Positive-mode lipid composition of uninjured rat supraspinatus muscle [1-226 of 453]

This is the supraspinatus muscle from the right shoulder of rats, collected at day 0 of a rotator cuff tear model, before any injury-related changes had developed. Lipids were extracted and measured by reversed-phase LC-MS in positive ion mode. This mode detects phosphatidylcholines, sphingomyelins, glycerolipids such as triglycerides and diglycerides, and cholesteryl esters.

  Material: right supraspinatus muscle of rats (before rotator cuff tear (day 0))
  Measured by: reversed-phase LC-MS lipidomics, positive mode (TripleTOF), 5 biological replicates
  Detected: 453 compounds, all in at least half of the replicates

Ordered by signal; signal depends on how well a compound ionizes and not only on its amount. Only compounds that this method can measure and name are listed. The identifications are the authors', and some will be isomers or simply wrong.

  PC 38:6
  PC 34:1
  PC 36:3
  PC 38:4
  PC 38:5
  TG 54:5
  SM 36:1
  TG 54:6
  TG 54:3
  PE 38:4
  TG 52:2
  PE P-38:6
  PE 40:6
  TG 50:2
  PC 36:5
  SM 34:1
  PC 32:0
  TG 50:1
  PC 40:8
  PC 36:1
  PC 34:0
  PE P-40:6
  LPC 18:0
  PC 34:3
  PE 38:5
  PE P-38:5
  PE 36:2
  LPC 16:0
  DG 34:1
  PC 40:6
  TG 54:2
  TG 52:1
  PE P-38:4
  TG 52:5
  TG 50:3
  PC 38:3
  PC 32:1
  PE 40:8
  PC 33:2
  PC 40:7
  PC 40:5
  PE 38:2
  TG 51:0
  PC 38:7
  SM 42:1
  PC 35:2
  PE 40:5
  PC 37:4
  PE 36:3
  PE P-40:5
  DG 36:3
  DG 34:2
  SM 42:2
  PE 36:4
  TG 56:6
  TG 56:7
  TG 48:2
  TG 54:7
  TG 50:4
  DG 36:2
  PE 34:2
  PC 36:4
  PE P-36:4
  TG 50:0
  PC 35:4
  TG 56:5
  TG 48:0
  PE 38:6
  TG 48:1
  PS 40:6
  SM 40:1
  LPE 22:6
  SM 36:2
  TG 52:3
  PE 34:0
  PC 35:1
  TG 56:4
  PC 32:2
  PC 30:0
  TG 56:8
  PC 33:1
  PC 34:4
  SM 41:1
  TG 53:3
  TG 52:4
  SM 38:1
  PE P-36:2
  PC 37:5
  TG 53:4
  LPC 18:2
  DG 36:4
  SM 36:0
  TG 51:2
  LPC 20:4
  PC 37:7
  DG 38:4
  PE P-36:1
  PE P-34:1
  LPC 18:1
  TG 56:3
  TG 51:3
  TG 54:1
  PC 38:2
  PE P-34:2
  PC 35:3
  PC 36:6
  PC 37:6
  PC 39:6
  PC 42:10
  TG 53:2
  TG 58:7
  LPE 18:0
  PE 34:1
  TG 58:8
  TG 51:4
  PE 38:1
  DG 32:0
  TG 52:6
  PE P-34:0
  PC 37:2
  SM 34:0
  PE 40:4
  PC 40:4
  PE P-40:4
  TG 52:0
  PC 39:4
  SM 35:1
  DG 36:1
  DG 38:5
  TG 51:1
  TG 48:3
  DG 34:0
  PE 36:1
  PC 37:3
  TG 58:6
  TG 58:9
  TG 53:5
  TG 55:6
  PC 40:9
  PC 33:0
  PC 38:8
  LPC 22:6
  PS 40:5
  TG 55:3
  PC 39:5
  PE 38:7
  PC 42:9
  TG 49:2
  DG 40:6
  PE 35:1
  TG 46:0
  TG 53:6
  DG 38:6
  SM 41:2
  SM 37:1
  LPE 22:5
  TG 55:4
  PS 38:4
  TG 46:2
  SM 34:2
  TG 53:1
  DG 38:3
  SM 40:2
  PS 36:1
  TG 57:6
  PE 37:4
  TG 55:5
  PC 31:0
  PE P-38:3
  LPE 20:4
  PE 39:6
  PC 35:5
  PE 41:6
  TG 55:2
  PC 39:7
  DG 40:7
  TG 49:1
  TG 58:5
  SM 43:1
  TG 56:2
  TG 50:5
  TG 57:5
  DG 40:5
  PC 31:1
  TG 46:1
  TG 57:4
  LPE 16:0
  SM 40:0
  TG 58:10
  PC 38:1
  SM 42:4
  SM 39:1
  TG 56:9
  PC 36:0
  PE 42:10
  PC 42:11
  LPE 18:1
  TG 57:3
  LPC 22:5
  DG 32:1
  PE 36:5
  LPE 18:2
  PE P-32:0
  DG 34:3
  PC 35:0
  TG 53:7
  PE 35:2
  DG 38:2
  TG 49:0
  PC 37:1
  TG 49:3
  TG 58:4
  SM 43:4
  SM 33:1
  TG 54:0
  TG 55:7
  MG 17:0
  PC 40:3
  PC 33:3
  TG 51:5
  DG 40:8
  PC 42:8
  PC 42:7
  CE 20:4
  SM 38:4
  PC 42:2

Membrane phosphatidylcholines lead the list, with the docosahexaenoic-acid-rich PC 38:6 and the arachidonic-acid-bearing PC 38:4 among the most intense. This fits the high polyunsaturated fatty acid content of skeletal muscle membranes. Triglycerides such as TG 54:5 and TG 52:2 also rank high and may come partly from intermuscular fat rather than the muscle fibres themselves.